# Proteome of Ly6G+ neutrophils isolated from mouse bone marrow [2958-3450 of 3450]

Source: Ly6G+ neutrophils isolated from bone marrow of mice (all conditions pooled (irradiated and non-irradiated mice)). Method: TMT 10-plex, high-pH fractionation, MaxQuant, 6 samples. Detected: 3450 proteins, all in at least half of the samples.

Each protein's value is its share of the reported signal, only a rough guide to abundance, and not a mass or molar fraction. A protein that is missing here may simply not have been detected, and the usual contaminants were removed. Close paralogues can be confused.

| gene | accession | share (ppm) |
| --- | --- | --- |
| Eif2b4 | Q61749 | 6 |
| Polr2c | P97760 | 6 |
| Pelp1 | Q9DBD5 | 6 |
| Exoc8 | Q6PGF7 | 5.9 |
| Cebpd | Q00322 | 5.9 |
| RtcA | Q9D7H3 | 5.9 |
| Phf2/Phf8 | Q9WTU0 | 5.9 |
| Ensa | P60840 | 5.9 |
| Bacc1 | Q9DCT6 | 5.9 |
| Virma | A2AIV2 | 5.9 |
| Cdca8 | Q8BHX3 | 5.9 |
| Tmem214 | Q8BM55 | 5.9 |
| Casq1 | O09165 | 5.9 |
| Gclc | P97494 | 5.9 |
| Prkra | Q9WTX2 | 5.8 |
| Apoa1 | Q00623 | 5.8 |
| Pclo | Q9QYX7 | 5.8 |
| Dctn6 | Q9WUB4 | 5.8 |
| Lbh | Q9CX60 | 5.8 |
| Os9 | Q8K2C7 | 5.8 |
| Faf2 | Q3TDN2 | 5.8 |
| Dst | Q91ZU6 | 5.8 |
| Abcb7 | Q61102 | 5.8 |
| Map3k15 | A2AQW0 | 5.8 |
| Srsf11 | Q3UIX4 | 5.7 |
| Zmynd11 | Q8R5C8 | 5.7 |
| Parp4 | E9PYK3 | 5.7 |
| Lipe | P54310 | 5.7 |
| Eif2ak2 | Q03963 | 5.7 |
| Phactr2 | B1AVN9 | 5.7 |
| Ebp | P70245 | 5.7 |
| Abca13 | Q5SSE9 | 5.7 |
| Dennd10 | Q9D8N2 | 5.6 |
| Exosc2 | Q8VBV3 | 5.6 |
| Srl | Q7TQ48 | 5.6 |
| Ppm1b | P36993 | 5.6 |
| Cyb5r1 | Q9DB73 | 5.6 |
| Mycbp | Q9EQS3 | 5.6 |
| Rbm28 | Q8CGC6 | 5.6 |
| Vps33a | Q9D2N9 | 5.6 |
| Pex19 | Q8VCI5 | 5.6 |
| Ublcp1 | Q8BGR9 | 5.6 |
| Grhpr | Q91Z53 | 5.6 |
| H2-T24 | F8VQG4 | 5.6 |
| Hat1 | Q8BY71 | 5.5 |
| Nadk2 | Q8C5H8 | 5.5 |
| Mpi | Q924M7 | 5.5 |
| Atp6v1g1 | Q9CR51 | 5.5 |
| Gne | Q91WG8 | 5.5 |
| Aldh6a1 | Q9EQ20 | 5.4 |
| Arid1b | E9Q4N7 | 5.4 |
| Tcp11l2 | Q8K1H7 | 5.4 |
| Actn2 | Q9JI91 | 5.4 |
| Ttc38 | A3KMP2 | 5.4 |
| Tm9sf3 | Q9ET30 | 5.4 |
| Cd200r1/Cd200r5 | Q9ES57 | 5.4 |
| Bsdc1 | Q80Y55 | 5.4 |
| Klc4 | Q9DBS5 | 5.4 |
| Tmed4 | Q8R1V4 | 5.4 |
| Nceh1 | Q8BLF1 | 5.4 |
| Galnt2 | Q6PB93 | 5.4 |
| Lemd2 | Q6DVA0 | 5.3 |
| Adnp | Q9Z103 | 5.3 |
| Mgat1 | P27808 | 5.3 |
| Skic3 | F8VPK0 | 5.3 |
| Araf | P04627 | 5.3 |
| Sbf1 | Q6ZPE2 | 5.3 |
| Mtx2 | O88441 | 5.3 |
| Mtmr12 | Q80TA6 | 5.3 |
| Kmt5a | Q2YDW7 | 5.2 |
| Dpp8 | Q80YA7 | 5.2 |
| Tbc1d17 | Q8BYH7 | 5.2 |
| Acan | Q61282 | 5.2 |
| Rsl1d1 | Q8BVY0 | 5.2 |
| gag | Q7TQ39 | 5.2 |
| Exoc7 | O35250 | 5.2 |
| Prim1 | P20664 | 5.1 |
| Nin | Q61043 | 5.1 |
| Ppp2r5c | Q60996 | 5.1 |
| Becn1 | O88597 | 5.1 |
| Ube4a | E9Q735 | 5.1 |
| Cdc26 | Q99JP4 | 5.1 |
| Sh2d3c | Q9QZS8 | 5.1 |
| Trem6l | A6XA72 | 5.1 |
| Runx1 | Q03347 | 5.1 |
| Fpr1 | P33766 | 5 |
| Cryzl2 | Q3UNZ8 | 5 |
| Map4k2 | Q61161 | 5 |
| Mecp2 | Q9Z2D6 | 5 |
| Acad10 | Q8K370 | 5 |
| Arfrp1 | Q8BXL7 | 5 |
| Slmap | Q3URD3 | 5 |
| Macroh2a2 | Q8CCK0 | 5 |
| Q80X32 | Q80X32 | 5 |
| Cdc16 | Q8R349 | 5 |
| Ttr | P07309 | 5 |
| Frmd8 | Q3UFK8 | 5 |
| Dnajc10 | Q9DC23 | 5 |
| Dhrs4 | Q99LB2 | 5 |
| Cript | O70333 | 4.9 |
| Col6a5 | A6H584 | 4.9 |
| Rbm42 | Q91V81 | 4.9 |
| Pdia5 | Q921X9 | 4.9 |
| Mela | Q8C1W7 | 4.9 |
| Gls | D3Z7P3 | 4.9 |
| Nptn | P97300 | 4.9 |
| Nfkb2 | Q9WTK5 | 4.8 |
| Nr2c2 | P49117 | 4.8 |
| Haao | Q78JT3 | 4.8 |
| Atp5mj | P56379 | 4.8 |
| Atp5mk | Q78IK2 | 4.7 |
| Nek7 | Q9ES74 | 4.7 |
| Pag1 | Q3U1F9 | 4.7 |
| Dnph1 | Q80VJ3 | 4.7 |
| Top3b | Q9Z321 | 4.7 |
| Pycr1/Pycr2 | Q922W5 | 4.7 |
| Atad3a | Q925I1 | 4.7 |
| Aldh18a1 | Q9Z110 | 4.7 |
| Myom2 | Q3UQS9 | 4.7 |
| Pdcd4 | Q61823 | 4.7 |
| Rsf1 | E9PWW9 | 4.7 |
| Cdk5 | P49615 | 4.7 |
| Bmp2k | Q91Z96 | 4.6 |
| Zw10 | O54692 | 4.6 |
| Dennd5a | Q6PAL8 | 4.6 |
| Rnaseh2c | Q9CQ18 | 4.6 |
| Ints4 | Q8CIM8 | 4.6 |
| Pdzd8 | B9EJ80 | 4.6 |
| Stk17b | Q8BG48 | 4.6 |
| Ssbp1 | Q9CYR0 | 4.6 |
| Xpo4 | Q9ESJ0 | 4.6 |
| Tst | P52196 | 4.5 |
| Vcam1 | P29533 | 4.5 |
| Tubg2/Tubg1 | Q8VCK3 | 4.5 |
| Trim33 | Q99PP7 | 4.5 |
| Trappc9 | Q3U0M1 | 4.5 |
| Pdxdc1 | Q99K01 | 4.5 |
| Cd101 | A8E0Y8 | 4.5 |
| Eno3 | P21550 | 4.5 |
| Upp1 | P52624 | 4.5 |
| Tia1 | P52912 | 4.5 |
| Map3k3 | Q61084 | 4.5 |
| Tlr2 | Q9QUN7 | 4.4 |
| Gclm | O09172 | 4.4 |
| Aaas | P58742 | 4.4 |
| Abhd12 | Q99LR1 | 4.4 |
| Tubgcp3 | P58854 | 4.4 |
| Spg21 | Q9CQC8 | 4.4 |
| Sntb2 | Q61235 | 4.4 |
| Stat5a | P42230 | 4.4 |
| Ssh2 | Q5SW75 | 4.4 |
| Cdk13 | Q69ZA1 | 4.4 |
| Fbxw11/Btrc | Q5SRY7 | 4.4 |
| Pex14 | Q9R0A0 | 4.4 |
| Pes1 | Q9EQ61 | 4.3 |
| Nfyb | P63139 | 4.3 |
| Znf830 | Q8R1N0 | 4.3 |
| Ncbp3 | Q8BZR9 | 4.3 |
| Igtp | Q9DCE9 | 4.3 |
| Cntrl | A2AL36 | 4.3 |
| Sar1b | Q9CQC9 | 4.3 |
| Nsdhl | Q9R1J0 | 4.2 |
| Arl1 | P61211 | 4.2 |
| Prune1 | Q8BIW1 | 4.2 |
| Dpf2 | Q61103 | 4.2 |
| Abcc4 | E9Q236 | 4.2 |
| Wwp2 | Q9DBH0 | 4.2 |
| Mettl17 | Q3U2U7 | 4.2 |
| Mvd | Q99JF5 | 4.2 |
| Ddx18 | Q8K363 | 4.1 |
| Myadm | O35682 | 4.1 |
| Lactb | Q9EP89 | 4.1 |
| Nop16 | Q9CPT5 | 4.1 |
| Paip1 | Q8VE62 | 4.1 |
| Sirt2 | Q8VDQ8 | 4 |
| Heatr6 | Q6P1G0 | 4 |
| Pigt | Q8BXQ2 | 4 |
| Fnbp4 | Q6ZQ03 | 4 |
| Sgpp1 | Q9JI99 | 4 |
| Slc39a11 | Q8BWY7 | 4 |
| Ascc3 | E9PZJ8 | 4 |
| Eipr1 | Q8K0G5 | 3.9 |
| Brip1os | Q6NXM5 | 3.9 |
| Mindy2 | Q6PDI6 | 3.9 |
| Mov10 | P23249 | 3.9 |
| Txnrd2 | Q9JLT4 | 3.9 |
| Pdcl | Q9DBX2 | 3.9 |
| Csf2ra | Q00941 | 3.9 |
| Psme4 | Q5SSW2 | 3.8 |
| Tbrg4 | Q91YM4 | 3.8 |
| Ilkap | Q8R0F6 | 3.8 |
| Ndel1 | Q9ERR1 | 3.8 |
| Slc1a5 | P51912 | 3.8 |
| Slc25a1 | Q8JZU2 | 3.7 |
| Cebpb | P28033 | 3.7 |
| Pitpnm1 | O35954 | 3.7 |
| Xrcc1 | Q60596 | 3.7 |
| Csnk1a1 | Q8BK63 | 3.7 |
| Nufip2 | Q5F2E7 | 3.7 |
| Mycbp2 | Q7TPH6 | 3.7 |
| Hapln1 | Q9QUP5 | 3.6 |
| Rfx1 | P48377 | 3.6 |
| Cebpa | P53566 | 3.6 |
| Nop10 | Q9CQS2 | 3.6 |
| Tmem38b | Q9DAV9 | 3.6 |
| Cln5 | Q3UMW8 | 3.6 |
| Pura | P42669 | 3.6 |
| Ube2j1 | Q9JJZ4 | 3.5 |
| Htt | P42859 | 3.5 |
| Dck | P43346 | 3.5 |
| Cd300lf | Q6SJQ7 | 3.5 |
| Tfeb | Q9R210 | 3.5 |
| Bcl10 | Q9Z0H7 | 3.5 |
| Rps15 | P62843 | 3.5 |
| Fhod1 | Q6P9Q4 | 3.5 |
| Mdp1 | Q9D967 | 3.4 |
| Tbc1d2 | B1AVH7 | 3.4 |
| Ptgr2 | Q8VDQ1 | 3.4 |
| Syne3 | Q4FZC9 | 3.4 |
| Gtf2i | Q9ESZ8 | 3.4 |
| Vps37b | Q8R0J7 | 3.4 |
| Clec10a | P49300 | 3.4 |
| Tradd | Q3U0V2 | 3.4 |
| Pcf11 | G3X9Z4 | 3.4 |
| Stfa3 | P35173 | 3.4 |
| Csnk1g2/Csnk1g3/Csnk1g1 | Q8BVP5 | 3.4 |
| Iws1 | Q8C1D8 | 3.3 |
| Ccny/Ccnyl1 | Q8BGU5 | 3.3 |
| Gtf3c2 | Q8BL74 | 3.3 |
| Med20 | Q9R0X0 | 3.3 |
| Alg2 | Q9DBE8 | 3.3 |
| Thoc1 | Q8R3N6 | 3.3 |
| Pfdn4 | E9Q6U4 | 3.3 |
| Thoc7 | Q7TMY4 | 3.3 |
| Lin54 | Q571G4 | 3.2 |
| Taf4 | E9QAP7 | 3.2 |
| Adi1 | Q99JT9 | 3.2 |
| Ksr1 | Q61097 | 3.2 |
| Avl9 | Q80U56 | 3.2 |
| Igf1r | Q60751 | 3.2 |
| Paf1 | Q8K2T8 | 3.2 |
| Cnot2 | Q8C5L3 | 3.1 |
| Smarcal1 | Q8BJL0 | 3.1 |
| Htra2 | Q9JIY5 | 3.1 |
| Pola2 | P33611 | 3.1 |
| Sfswap | Q3USH5 | 3.1 |
| Plbd2 | Q3TCN2 | 3.1 |
| Rragc/Rragd | Q99K70 | 3.1 |
| Iqsec1 | Q8R0S2 | 3.1 |
| Fpr2 | O88536 | 3.1 |
| Dennd4c | A6H8H2 | 3.1 |
| Lrch3 | Q8BVU0 | 3.1 |
| Prelp | Q9JK53 | 3.1 |
| Rexo2 | Q9D8S4 | 3.1 |
| Polr2h | Q923G2 | 3.1 |
| Ankrd27 | Q3UMR0 | 3.1 |
| Gemin2 | Q9CQQ4 | 3.1 |
| Bfsp2 | Q6NVD9 | 3 |
| Ncoa3 | O09000 | 3 |
| Bri3bp | Q8BXV2 | 3 |
| P4ha1 | Q60715 | 3 |
| Spag9 | Q58A65 | 3 |
| Naa30 | Q8CES0 | 3 |
| Tmem205 | Q91XE8 | 3 |
| Rimoc1 | Q8BR90 | 3 |
| Afdn | Q9QZQ1 | 3 |
| Braf | P28028 | 3 |
| Dus3l | Q91XI1 | 3 |
| Nat10 | Q8K224 | 3 |
| Strip1 | Q8C079 | 3 |
| Casc3 | Q8K3W3 | 2.9 |
| Rnf25 | Q9QZR0 | 2.9 |
| Ndufs4 | Q9CXZ1 | 2.9 |
| Lemd3 | Q9WU40 | 2.9 |
| Dut | Q9CQ43 | 2.9 |
| Rbck1 | Q9WUB0 | 2.9 |
| Cwc27 | Q3TKY6 | 2.9 |
| Ctbp2 | P56546 | 2.9 |
| Prr14 | Q7TPN9 | 2.9 |
| Tfdp1 | Q08639 | 2.9 |
| Atp6ap1 | Q9R1Q9 | 2.9 |
| Larp7 | Q05CL8 | 2.8 |
| Akr1c13 | Q8VC28 | 2.8 |
| Ep300 | B2RWS6 | 2.8 |
| Csnk1d | Q9DC28 | 2.8 |
| Fmod | P50608 | 2.8 |
| Phf6 | Q9D4J7 | 2.8 |
| Mlst8 | Q9DCJ1 | 2.8 |
| Mapk9 | Q544A0 | 2.8 |
| Emc2 | Q9CRD2 | 2.8 |
| Atg4b | Q8BGE6 | 2.8 |
| Strn3 | Q9ERG2 | 2.8 |
| Ncoa6 | Q9JL19 | 2.8 |
| Eef1e1 | Q9D1M4 | 2.8 |
| Ndufb9 | Q9CQJ8 | 2.8 |
| Exoc3 | Q6KAR6 | 2.8 |
| Lrch1 | P62046 | 2.7 |
| Hdac3 | O88895 | 2.7 |
| Trappc2 | Q9CQP2 | 2.7 |
| Clptm1 | Q8VBZ3 | 2.7 |
| Gigyf2 | Q6Y7W8 | 2.7 |
| Znf512 | Q69Z99 | 2.7 |
| Rb1 | P13405 | 2.6 |
| Bptf | E5D6T0 | 2.6 |
| Nae1 | Q8VBW6 | 2.6 |
| Adam19 | O35674 | 2.6 |
| Wdr43 | Q6ZQL4 | 2.6 |
| Dync1li2 | Q6PDL0 | 2.6 |
| Znf740 | Q6NZQ6 | 2.6 |
| Med1 | Q925J9 | 2.6 |
| Fbxo6 | Q9QZN4 | 2.6 |
| Churc1 | Q6DG52 | 2.6 |
| Cnot9 | Q9JKY0 | 2.6 |
| Vwf | Q8CIZ8 | 2.6 |
| Mrgbp | Q9DAT2 | 2.6 |
| Pin4 | Q9CWW6 | 2.6 |
| Ncln | Q8VCM8 | 2.6 |
| Exosc3 | Q7TQK4 | 2.5 |
| Atp8a1 | P70704 | 2.5 |
| Nudt16 | Q6P3D0 | 2.5 |
| Tbxas1 | P36423 | 2.5 |
| Nxn | P97346 | 2.5 |
| Chil4 | Q91Z98 | 2.5 |
| Hs1bp3 | Q3TC93 | 2.5 |
| Fkbp7 | O54998 | 2.4 |
| Ints7 | Q7TQK1 | 2.4 |
| Kmt5c | Q6Q783 | 2.4 |
| Cul4b | A2A432 | 2.4 |
| Zbtb7a | O88939 | 2.4 |
| Rab27b | Q99P58 | 2.3 |
| Tyk2 | Q9R117 | 2.3 |
| Tbl2 | Q9R099 | 2.3 |
| Nsd3 | Q6P2L6 | 2.3 |
| Tbc1d22a | Q8R5A6 | 2.3 |
| Dbr1 | Q923B1 | 2.3 |
| Eml3 | Q8VC03 | 2.3 |
| Ndrg1 | Q62433 | 2.3 |
| Kmt2d | Q6PDK2 | 2.3 |
| Agk | Q9ESW4 | 2.3 |
| Gla | P51569 | 2.3 |
| Lrrc25 | Q8K1T1 | 2.2 |
| Acss2 | Q9QXG4 | 2.2 |
| Nelfe | P19426 | 2.2 |
| Vps33b | P59016 | 2.2 |
| Chad | O55226 | 2.2 |
| Strbp | Q91WM1 | 2.2 |
| Kdm2a | P59997 | 2.2 |
| Stx2 | Q00262 | 2.2 |
| Cwf19l1 | Q8CI33 | 2.2 |
| Ppp1r3d | A2AJW4 | 2.1 |
| Ddrgk1 | Q80WW9 | 2.1 |
| Vma22 | Q8VE99 | 2.1 |
| Plin2 | P43883 | 2.1 |
| Pou2f1 | P25425 | 2.1 |
| Rngtt | O55236 | 2.1 |
| Rps6ka4 | Q9Z2B9 | 2.1 |
| Septin1 | P42209 | 2.1 |
| gag-pol | Q1W5W7 | 2.1 |
| Tinagl1 | Q99JR5 | 2.1 |
| Yju2 | Q9D6J3 | 2.1 |
| Gtf2e2 | Q9D902 | 2.1 |
| Khnyn | Q80U38 | 2.1 |
| Tmem71 | Q149F5 | 2 |
| Rdh11 | Q9QYF1 | 2 |
| Nup35 | Q8R4R6 | 2 |
| Exosc1 | Q9DAA6 | 2 |
| Zwint | Q9CQU5 | 2 |
| Ces1d | Q8VCT4 | 2 |
| Pld3 | O35405 | 2 |
| Smarca2 | Q6DIC0 | 2 |
| Mcl1 | P97287 | 2 |
| Agpat5 | Q9D1E8 | 1.9 |
| Atp6v0a1 | Q9Z1G4 | 1.9 |
| Eml4 | Q3UMY5 | 1.9 |
| Psmg1 | Q9JK23 | 1.9 |
| Dgkg | Q91WG7 | 1.9 |
| Ypel5 | P62700 | 1.9 |
| Ppp1r8 | Q8R3G1 | 1.9 |
| Ctu2 | Q3U308 | 1.9 |
| Glrx5 | Q80Y14 | 1.9 |
| Smarcd1 | Q61466 | 1.9 |
| Map2k6 | P70236 | 1.9 |
| Tbc1d8b | A3KGB4 | 1.9 |
| Smdt1 | Q9DB10 | 1.9 |
| Cuta | Q9CQ89 | 1.9 |
| Fry | E9Q8I9 | 1.9 |
| Vcf1 | A2A6P4 | 1.8 |
| Plekhg3 | Q4VAC9 | 1.8 |
| Osbpl7 | A2A716 | 1.8 |
| Wdr91 | Q7TMQ7 | 1.8 |
| Aurkb | O70126 | 1.7 |
| Epn1 | Q80VP1 | 1.7 |
| Chaf1a | Q9QWF0 | 1.7 |
| Crebbp | P45481 | 1.7 |
| Usp3 | Q91W36 | 1.7 |
| Sdcbp | O08992 | 1.7 |
| Plod2 | Q9R0B9 | 1.7 |
| Gbp2 | Q9Z0E6 | 1.7 |
| Kpna2 | P52293 | 1.7 |
| Nosip | Q9D6T0 | 1.7 |
| Exosc9 | Q9JHI7 | 1.7 |
| Chrac1 | Q9JKP8 | 1.6 |
| Cops7b | Q8BV13 | 1.6 |
| Smg1 | Q8BKX6 | 1.6 |
| Cbr1 | P48758 | 1.5 |
| Rnf2 | Q9CQJ4 | 1.5 |
| Rcn3 | Q8BH97 | 1.5 |
| Lig3 | P97386 | 1.5 |
| Atg9a | Q68FE2 | 1.5 |
| Ppip5k2/Ppip5k1 | Q6ZQB6 | 1.5 |
| Paxx | Q8K0Y7 | 1.5 |
| Kif1c/Kif1b | O35071 | 1.5 |
| Atxn3 | Q9CVD2 | 1.5 |
| Mtmr1 | Q9Z2C4 | 1.4 |
| Tk1 | P04184 | 1.4 |
| Rpap3 | Q9D706 | 1.4 |
| Smad4 | P97471 | 1.4 |
| Myl3 | P09542 | 1.4 |
| Nop2 | Q922K7 | 1.4 |
| Emc10 | Q3TAS6 | 1.4 |
| Bod1l | E9Q6J5 | 1.4 |
| Clic4 | Q9QYB1 | 1.4 |
| Tacc1 | Q6Y685 | 1.4 |
| Agfg2 | Q80WC7 | 1.4 |
| Acaca | Q5SWU9 | 1.3 |
| Naa10 | Q9QY36 | 1.3 |
| Slc4a2 | P13808 | 1.3 |
| Ptms | Q66JR8 | 1.3 |
| Tomm40 | Q9QYA2 | 1.3 |
| Sp2 | Q9D2H6 | 1.3 |
| Ssna1 | Q9JJ94 | 1.3 |
| Ankzf1 | Q80UU1 | 1.2 |
| Clpp | O88696 | 1.2 |
| Lyst | P97412 | 1.1 |
| Dcp1a | Q91YD3 | 1.1 |
| Mms19 | Q9D071 | 1.1 |
| Zc3h13 | E9Q784 | 1.1 |
| Ankrd17 | Q99NH0 | 1.1 |
| Man2c1 | Q91W89 | 1.1 |
| Xiap | Q60989 | 1.1 |
| Bach1 | P97302 | 1 |
| Bag5 | Q8CI32 | 1 |
| Mre11 | Q61216 | 0.98 |
| Mrtfa | Q8K4J6 | 0.98 |
| Rel | P15307 | 0.97 |
| Agpat1 | O35083 | 0.97 |
| Jdp2 | P97875 | 0.97 |
| Ahctf1 | Q8CJF7 | 0.96 |
| mKIAA0930 | Q3UE31 | 0.94 |
| Capn2 | O08529 | 0.94 |
| Ifi35 | Q9D8C4 | 0.94 |
| Cpox | P36552 | 0.92 |
| Spart | Q8R1X6 | 0.88 |
| Pgam5 | Q8BX10 | 0.87 |
| Ca3 | P16015 | 0.86 |
| Tsfm | Q9CZR8 | 0.84 |
| Cwc22 | Q8C5N3 | 0.84 |
| Git1 | Q68FF6 | 0.82 |
| Notch2 | O35516 | 0.81 |
| Col6a1 | Q04857 | 0.8 |
| Washc5 | Q8C2E7 | 0.8 |
| Tbcc | Q8VCN9 | 0.79 |
| Pdpk1 | Q9Z2A0 | 0.77 |
| Chchd4 | Q8VEA4 | 0.74 |
| Camk1 | Q91YS8 | 0.74 |
| Pnisr | A2AJT4 | 0.71 |
| Rab11fip5 | Q8R361 | 0.7 |
| Wdr11 | Q8K1X1 | 0.69 |
| Nxt1/Nxt2 | Q9QZV9 | 0.65 |
| Ccm2 | Q8K2Y9 | 0.63 |
| Ttc33 | Q9D6K7 | 0.63 |
| 1810009N02Rik | Q9D927 | 0.61 |
| Mbd3 | Q9Z2D8 | 0.57 |
| Hbs1l | Q69ZS7 | 0.57 |
| Trim56 | Q80VI1 | 0.56 |
| Terf2ip | Q91VL8 | 0.56 |
| Kdm5a | Q3UXZ9 | 0.55 |
| Vps13b | Q80TY5 | 0.53 |
| Srbd1 | Q497V5 | 0.52 |
| Shoc2 | O88520 | 0.47 |
| Syvn1 | Q9DBY1 | 0.47 |
| Comp | Q9R0G6 | 0.44 |
| Kpna3 | O35344 | 0.42 |
| Ciz1 | Q6GQU3 | 0.41 |
| Srek1 | Q8BZX4 | 0.39 |
| Smc6 | Q924W5 | 0.32 |
| Dda1 | Q9D9Z5 | 0.32 |
| Rrp1 | P56183 | 0.32 |
| Ythdf1 | P59326 | 0.3 |
| Ufd1 | P70362 | 0.26 |
| Ttyh3 | Q6P5F7 | 0.23 |
| Odf2 | A3KGV1 | 0.13 |
| Cc2d1a | Q8K1A6 | 0.095 |